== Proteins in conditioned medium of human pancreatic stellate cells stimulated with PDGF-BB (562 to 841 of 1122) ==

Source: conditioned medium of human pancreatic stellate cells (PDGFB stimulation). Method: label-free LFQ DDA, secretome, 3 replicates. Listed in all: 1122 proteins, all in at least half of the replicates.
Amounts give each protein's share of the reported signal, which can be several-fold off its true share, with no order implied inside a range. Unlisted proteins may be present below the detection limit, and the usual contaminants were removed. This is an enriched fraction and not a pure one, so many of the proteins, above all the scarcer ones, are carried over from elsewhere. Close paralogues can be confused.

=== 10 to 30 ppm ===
- ACTR2, Actin-related protein 2 [P61160]
- ADAM12, Disintegrin and metalloproteinase domain-containing protein 12 [O43184]
- ADAM15, Disintegrin and metalloproteinase domain-containing protein 15 [Q13444]
- ADAM19, Disintegrin and metalloproteinase domain-containing protein 19 [Q9H013]
- ADAMTS7, A disintegrin and metalloproteinase with thrombospondin motifs 7 [Q9UKP4]
- ADD3, Gamma-adducin [Q9UEY8]
- AHNAK2, Protein AHNAK2 [Q8IVF2]
- AHSA1, Activator of 90 kDa heat shock protein ATPase homolog 1 [O95433]
- AIMP1, Aminoacyl tRNA synthase complex-interacting multifunctional protein 1 [Q12904]
- AK2, Adenylate kinase 2, mitochondrial [P54819]
- AKR1A1, Aldo-keto reductase family 1 member A1 [P14550]
- AKR1B1, Aldo-keto reductase family 1 member B1 [P15121]
- AKR1C1/AKR1C3, Aldo-keto reductase family 1 member C1 [Q04828]
- ANG, Angiogenin [P03950]
- ANGPTL2, Angiopoietin-related protein 2 [Q9UKU9]
- AP2A1, AP-2 complex subunit alpha-1 [O95782]
- AP2B1, AP-2 complex subunit beta [P63010]
- ARCN1, Coatomer subunit delta [P48444]
- ARPC4, Actin-related protein 2/3 complex subunit 4 [P59998]
- ARSB, Arylsulfatase B [P15848]
- ASNS, Asparagine synthetase [glutamine-hydrolyzing] [P08243]
- B4GALT4, Beta-1,4-galactosyltransferase 4 [O60513]
- BAG3, BAG family molecular chaperone regulator 3 [O95817]
- BCAP31, B-cell receptor-associated protein 31 [P51572]
- BCAT1, Branched-chain-amino-acid aminotransferase, cytosolic [P54687]
- BMPER, BMP-binding endothelial regulator protein [Q8N8U9]
- BSG, Basigin [P35613]
- CANT1, Soluble calcium-activated nucleotidase 1 [Q8WVQ1]
- CAPG, Macrophage-capping protein [P40121]
- CAPN1, Calpain-1 catalytic subunit [P07384]
- CAPNS1, Calpain small subunit 1 [P04632]
- CAV1/CAV3, Caveolin-1 [Q03135]
- CCN4, CCN family member 4 [O95388]
- CCT3, T-complex protein 1 subunit gamma [P49368]
- CCT4, T-complex protein 1 subunit delta [P50991]
- CCT5, T-complex protein 1 subunit epsilon [P48643]
- CCT7, T-complex protein 1 subunit eta [Q99832]
- CCT8, T-complex protein 1 subunit theta [P50990]
- CD99, CD99 antigen [P14209]
- CDH11, Cadherin-11 [P55287]
- CDH20, Cadherin-20 [Q9HBT6]
- CDH4, Cadherin-4 [P55283]
- CDV3, Protein CDV3 homolog [Q9UKY7]
- CFL2, Cofilin-2 [Q9Y281]
- CGREF1, Cell growth regulator with EF hand domain protein 1 [Q99674]
- CHST11, Carbohydrate sulfotransferase 11 [Q9NPF2]
- CHST3, Carbohydrate sulfotransferase 3 [Q7LGC8]
- CLIC1, Chloride intracellular channel protein 1 [O00299]
- CLTA, Clathrin light chain A [P09496]
- CLTB, Clathrin light chain B [P09497]
- CLTC, Clathrin heavy chain 1 [Q00610]
- CORO1B, Coronin-1B [Q9BR76]
- COX6B1, Cytochrome c oxidase subunit 6B1 [P14854]
- CPPED1, Serine/threonine-protein phosphatase CPPED1 [Q9BRF8]
- CRK, Adapter molecule crk [P46108]
- CRTAP, Cartilage-associated protein [O75718]
- CS, Citrate synthase, mitochondrial [O75390]
- CSRP1, Cysteine and glycine-rich protein 1 [P21291]
- CTNNB1, Catenin beta-1 [P35222]
- CTSF, Cathepsin F [Q9UBX1]
- CTSO, Cathepsin O [P43234]
- CXCL1, Growth-regulated alpha protein [P09341]
- DAP, Death-associated protein 1 [P51397]
- DBNL, Drebrin-like protein [Q9UJU6]
- DCBLD1, Discoidin, CUB and LCCL domain-containing protein 1 [Q8N8Z6]
- DDAH1, N(G),N(G)-dimethylarginine dimethylaminohydrolase 1 [O94760]
- DDAH2, Putative hydrolase DDAH2 [O95865]
- DDB1, DNA damage-binding protein 1 [Q16531]
- DDX39B/DDX39A, Spliceosome RNA helicase DDX39B [Q13838]
- DLD, Dihydrolipoyl dehydrogenase, mitochondrial [P09622]
- DNAJB11, DnaJ homolog subfamily B member 11 [Q9UBS4]
- DNAJC3, DnaJ homolog subfamily C member 3 [Q13217]
- DPP3, Dipeptidyl peptidase 3 [Q9NY33]
- DPP7, Dipeptidyl peptidase 2 [Q9UHL4]
- DSTN, Destrin [P60981]
- DYNC1I2, Cytoplasmic dynein 1 intermediate chain 2 [Q13409]
- ECM2, Extracellular matrix protein 2 [O94769]
- EFHD2, EF-hand domain-containing protein D2 [Q96C19]
- EFNB1, Ephrin-B1 [P98172]
- EIF3A, Eukaryotic translation initiation factor 3 subunit A [Q14152]
- EIF4G1, Eukaryotic translation initiation factor 4 gamma 1 [Q04637]
- EIF4H, Eukaryotic translation initiation factor 4H [Q15056]
- EIF6, Eukaryotic translation initiation factor 6 [P56537]
- ENAH, Protein enabled homolog [Q8N8S7]
- ENG, Endoglin [P17813]
- EPDR1, Mammalian ependymin-related protein 1 [Q9UM22]
- EPRS1, Bifunctional glutamate/proline--tRNA ligase [P07814]
- ERAP1, Endoplasmic reticulum aminopeptidase 1 [Q9NZ08]
- ERO1A, ERO1-like protein alpha [Q96HE7]
- ETF1, Eukaryotic peptide chain release factor subunit 1 [P62495]
- F10, Coagulation factor X [P00742]
- FAM20C, Extracellular serine/threonine protein kinase FAM20C [Q8IXL6]
- FERMT2, Fermitin family homolog 2 [Q96AC1]
- FGF7, Fibroblast growth factor 7 [P21781]
- FGFR1, Fibroblast growth factor receptor 1 [P11362]
- FKBP2, Peptidyl-prolyl cis-trans isomerase FKBP2 [P26885]
- FKBP3, Peptidyl-prolyl cis-trans isomerase FKBP3 [Q00688]
- FKBP7, Peptidyl-prolyl cis-trans isomerase FKBP7 [Q9Y680]
- FKBP9, Peptidyl-prolyl cis-trans isomerase FKBP9 [O95302]
- FLRT2, Leucine-rich repeat transmembrane protein FLRT2 [O43155]
- G3BP1, Ras GTPase-activating protein-binding protein 1 [Q13283]
- GALC, Galactocerebrosidase [P54803]
- GBE1, 1,4-alpha-glucan-branching enzyme [Q04446]
- GDF6, Growth/differentiation factor 6 [Q6KF10]
- GLA, Alpha-galactosidase A [P06280]
- GLOD4, Glyoxalase domain-containing protein 4 [Q9HC38]
- GLRX, Glutaredoxin-1 [P35754]
- GLUD1/GLUD2, Glutamate dehydrogenase 1, mitochondrial [P00367]
- GMFB, Glia maturation factor beta [P60983]
- GNB1/GNB2, Guanine nucleotide-binding protein G(I)/G(S)/G(T) subunit beta-1 [P62873]
- GPC6, Glypican-6 [Q9Y625]
- H1-2/H1-4/H1-3, Histone H1.2 [P16403]
- H1-5, Histone H1.5 [P16401]
- H4C1, Histone H4 [P62805]
- HEG1, Protein HEG homolog 1 [Q9ULI3]
- HMGN2, Non-histone chromosomal protein HMG-17 [P05204]
- HNRNPC, Heterogeneous nuclear ribonucleoproteins C1/C2 [P07910]
- HPRT1, Hypoxanthine-guanine phosphoribosyltransferase [P00492]
- HSBP1, Heat shock factor-binding protein 1 [O75506]
- HSPA1B/HSPA1A, Heat shock 70 kDa protein 1B [P0DMV9]
- IDS, Iduronate 2-sulfatase [P22304]
- IDUA, Alpha-L-iduronidase [P35475]
- IGF2R, Cation-independent mannose-6-phosphate receptor [P11717]
- IL1RL1, Interleukin-1 receptor-like 1 [Q01638]
- IL6ST, Interleukin-6 receptor subunit beta [P40189]
- ILF3, Interleukin enhancer-binding factor 3 [Q12906]
- IPO5, Importin-5 [O00410]
- KPNB1, Importin subunit beta-1 [Q14974]
- LAMP1, Lysosome-associated membrane glycoprotein 1 [P11279]
- LAYN, Layilin [Q6UX15]
- LMAN1, Protein ERGIC-53 [P49257]
- LTA4H, Leukotriene A-4 hydrolase [P09960]
- MAN1B1, Endoplasmic reticulum mannosyl-oligosaccharide 1,2-alpha-mannosidase [Q9UKM7]
- MAP1LC3B/MAP1LC3B2/MAP1LC3A, Microtubule-associated protein 1 light chain 3 beta [Q9GZQ8]
- MAPRE1, Microtubule-associated protein RP/EB family member 1 [Q15691]
- MATN3, Matrilin-3 [O15232]
- MCFD2, Multiple coagulation factor deficiency protein 2 [Q8NI22]
- MGAT1, Alpha-1,3-mannosyl-glycoprotein 2-beta-N-acetylglucosaminyltransferase [P26572]
- MGAT2, Alpha-1,6-mannosyl-glycoprotein 2-beta-N-acetylglucosaminyltransferase [Q10469]
- MGAT5, Alpha-1,6-mannosylglycoprotein 6-beta-N-acetylglucosaminyltransferase A [Q09328]
- MGP, Matrix Gla protein [P08493]
- MTPN, Myotrophin [P58546]
- NACA, Nascent polypeptide-associated complex subunit alpha [Q13765]
- NAGA, Alpha-N-acetylgalactosaminidase [P17050]
- NAP1L1, Nucleosome assembly protein 1-like 1 [P55209]
- NARS1, Asparagine--tRNA ligase, cytoplasmic [O43776]
- NECTIN2, Nectin-2 [Q92692]
- NOMO1/NOMO3/NOMO2, BOS complex subunit NOMO1 [Q15155]
- NOTCH3, Neurogenic locus notch homolog protein 3 [Q9UM47]
- NSFL1C, NSFL1 cofactor p47 [Q9UNZ2]
- NT5E, 5'-nucleotidase [P21589]
- NUDC, Nuclear migration protein nudC [Q9Y266]
- NUTF2, Nuclear transport factor 2 [P61970]
- OTUB1, Ubiquitin thioesterase OTUB1 [Q96FW1]
- P4HA1, Prolyl 4-hydroxylase subunit alpha-1 [P13674]
- P4HA2, Prolyl 4-hydroxylase subunit alpha-2 [O15460]
- PA2G4, Proliferation-associated protein 2G4 [Q9UQ80]
- PABPC1/PABPC3, Polyadenylate-binding protein 1 [P11940]
- PAFAH1B1, Platelet-activating factor acetylhydrolase IB subunit beta [P43034]
- PARVA, Alpha-parvin [Q9NVD7]
- PCDH18, Protocadherin-18 [Q9HCL0]
- PCDH7, Protocadherin-7 [O60245]
- PCDH9, Protocadherin-9 [Q9HC56]
- PCDHGA11/PCDHGA10, Protocadherin gamma-A11 [Q9Y5H2]
- PCDHGC3, Protocadherin gamma-C3 [Q9UN70]
- PCSK5, Proprotein convertase subtilisin/kexin type 5 [Q92824]
- PDAP1, 28 kDa heat- and acid-stable phosphoprotein [Q13442]
- PDGFD, Platelet-derived growth factor D [Q9GZP0]
- PDGFRB, Platelet-derived growth factor receptor beta [P09619]
- PDLIM1, PDZ and LIM domain protein 1 [O00151]
- PEA15, Proliferation and apoptosis adaptor protein 15 [B1AKZ5]
- PEPD, Xaa-Pro dipeptidase [P12955]
- PGD, 6-phosphogluconate dehydrogenase, decarboxylating [P52209]
- PGLS, 6-phosphogluconolactonase [O95336]
- PGM1, Phosphoglucomutase-1 [P36871]
- PICALM, Phosphatidylinositol-binding clathrin assembly protein [Q13492]
- PIK3IP1, Phosphoinositide-3-kinase-interacting protein 1 [Q96FE7]
- PITPNA, Phosphatidylinositol transfer protein alpha isoform [Q00169]
- PITPNB, Phosphatidylinositol transfer protein beta isoform [P48739]
- PLXNB2, Plexin-B2 [O15031]
- POFUT2, GDP-fucose protein O-fucosyltransferase 2 [Q9Y2G5]
- PPA1, Inorganic pyrophosphatase [Q15181]
- PPP1CA, Serine/threonine-protein phosphatase PP1-alpha catalytic subunit [P62136]
- PPP1R12A, Protein phosphatase 1 regulatory subunit 12A [O14974]
- PPP1R14B, Protein phosphatase 1 regulatory subunit 14B [Q96C90]
- PPP2R1A, Serine/threonine-protein phosphatase 2A 65 kDa regulatory subunit A alpha isoform [P30153]
- PRDX4, Peroxiredoxin-4 [Q13162]
- PRDX5, Peroxiredoxin-5, mitochondrial [P30044]
- PSMA2, Proteasome subunit alpha type-2 [P25787]
- PSMA3, Proteasome subunit alpha type-3 [P25788]
- PSMA4, Proteasome subunit alpha type-4 [P25789]
- PSMB1, Proteasome subunit beta type-1 [P20618]
- PSMB2, Proteasome subunit beta type-2 [P49721]
- PSMB3, Proteasome subunit beta type-3 [P49720]
- PSMB4, Proteasome subunit beta type-4 [P28070]
- PSMB6, Proteasome subunit beta type-6 [P28072]
- PSMB7, Proteasome subunit beta type-7 [Q99436]
- PTPRG, Receptor-type tyrosine-protein phosphatase gamma [P23470]
- PTPRK, Receptor-type tyrosine-protein phosphatase kappa [Q15262]
- PYGB, Glycogen phosphorylase, brain form [P11216]
- RAB11B/RAB11A, Ras-related protein Rab-11B [Q15907]
- RACK1, Small ribosomal subunit protein RACK1 [P63244]
- RARRES2, Retinoic acid receptor responder protein 2 [Q99969]
- RBM3, RNA-binding protein 3 [P98179]
- RCN2, Reticulocalbin-2 [Q14257]
- RO60, RNA-binding protein RO60 [P10155]
- ROBO1, Roundabout homolog 1 [Q9Y6N7]
- RPL10, Ribosomal protein L10 [F8W7C6]
- RPL13, Large ribosomal subunit protein eL13 [P26373]
- RPL15, Large ribosomal subunit protein eL15 [P61313]
- RPL18, Large ribosomal subunit protein eL18 [Q07020]
- RPL18A, Large ribosomal subunit protein eL20 [Q02543]
- RPL21, Large ribosomal subunit protein eL21 [P46778]
- RPL23, Large ribosomal subunit protein uL14 [P62829]
- RPL23A, Large ribosomal subunit protein uL23 [P62750]
- RPL24, Large ribosomal subunit protein eL24 [P83731]
- RPL26/RPL26L1, Large ribosomal subunit protein uL24 [P61254]
- RPL27, Large ribosomal subunit protein eL27 [P61353]
- RPL27A, Large ribosomal subunit protein uL15 [P46776]
- RPL28, Large ribosomal subunit protein eL28 [P46779]
- RPL30, Large ribosomal subunit protein eL30 [P62888]
- RPL31, Large ribosomal subunit protein eL31 [P62899]
- RPL32, Large ribosomal subunit protein eL32 [P62910]
- RPL34, Large ribosomal subunit protein eL34 [P49207]
- RPL6, Large ribosomal subunit protein eL6 [Q02878]
- RPL9, Large ribosomal subunit protein uL6 [P32969]
- RPS13, Small ribosomal subunit protein uS15 [P62277]
- RPS14, Small ribosomal subunit protein uS11 [P62263]
- RPS16, Small ribosomal subunit protein uS9 [P62249]
- RPS17, Small ribosomal subunit protein eS17 [P08708]
- RPS20, Small ribosomal subunit protein uS10 [P60866]
- RPS21, Small ribosomal subunit protein eS21 [P63220]
- RPS24, Small ribosomal subunit protein eS24 [P62847]
- RPS25, Small ribosomal subunit protein eS25 [P62851]
- RPS27, Small ribosomal subunit protein eS27 [P42677]
- RPS4X/RPS4Y2, Small ribosomal subunit protein eS4, X isoform [P62701]
- RPS5, Small ribosomal subunit protein uS7 [P46782]
- RSU1, Ras suppressor protein 1 [Q15404]
- SCPEP1, Retinoid-inducible serine carboxypeptidase [Q9HB40]
- SELENOM, Selenoprotein M [Q8WWX9]
- SEPTIN11/SEPTIN6, Septin-11 [Q9NVA2]
- SEPTIN7, Septin-7 [Q16181]
- SEPTIN9, Septin-9 [Q9UHD8]
- SGSH, N-sulphoglucosamine sulphohydrolase [P51688]
- SIRPB1/SIRPA, Signal-regulatory protein beta-1 isoform 3 [Q5TFQ8]
- SLC1A5, Neutral amino acid transporter B(0) [Q15758]
- SLC38A10, Solute carrier family 38 member 10 [Q9HBR0]
- SOD2, Superoxide dismutase [Mn], mitochondrial [P04179]
- SRP14, Signal recognition particle 14 kDa protein [P37108]
- SSBP1, Single-stranded DNA-binding protein, mitochondrial [Q04837]
- ST13/ST13P5/ST13P4, Hsc70-interacting protein [P50502]
- STX12, Syntaxin-12 [Q86Y82]
- SUMF2, Inactive C-alpha-formylglycine-generating enzyme 2 [Q8NBJ7]
- SUMO4, Small ubiquitin-related modifier 4 [Q6EEV6]
- SYNCRIP, Heterogeneous nuclear ribonucleoprotein Q [O60506]
- TAF15, TATA-binding protein-associated factor 2N [Q92804]
- TCN2, Transcobalamin-2 [P20062]
- TCP1, T-complex protein 1 subunit alpha [P17987]
- TFG, Protein TFG [Q92734]
- TMA7/TMA7B, Translation machinery-associated protein 7 [Q9Y2S6]
- TUBB/TUBB2B/TUBB2A/…, Tubulin beta chain [P07437]
- TWF1, Twinfilin-1 [Q12792]
- TWF2, Twinfilin-2 [Q6IBS0]
- TXNL1, Thioredoxin-like protein 1 [O43396]
- UBA1, Ubiquitin-like modifier-activating enzyme 1 [P22314]
- UBE2N/UBE2NL, Ubiquitin-conjugating enzyme E2 N [P61088]
- UBE2V1/UBE2V2, Ubiquitin-conjugating enzyme E2 variant 1 [Q13404]
- UCHL3, Ubiquitin carboxyl-terminal hydrolase isozyme L3 [P15374]
- UFM1, Ubiquitin-fold modifier 1 [P61960]
- UGGT1, UDP-glucose:glycoprotein glucosyltransferase 1 [Q9NYU2]
- UXS1, UDP-glucuronic acid decarboxylase 1 [Q8NBZ7]
- VAMP3/VAMP2/VAMP1, Vesicle-associated membrane protein 3 [Q15836]
- VAPA, Vesicle-associated membrane protein-associated protein A [Q9P0L0]
- VASP, Vasodilator-stimulated phosphoprotein [P50552]
- VPS26A, Vacuolar protein sorting-associated protein 26A [O75436]
- WARS1, Tryptophan--tRNA ligase, cytoplasmic [P23381]
- WNT5B, Protein Wnt-5b [Q9H1J7]
- XYLT2, Xylosyltransferase 2 [Q9H1B5]
- YBX1, Y-box-binding protein 1 [P67809]
- YWHAH, 14-3-3 protein eta [Q04917]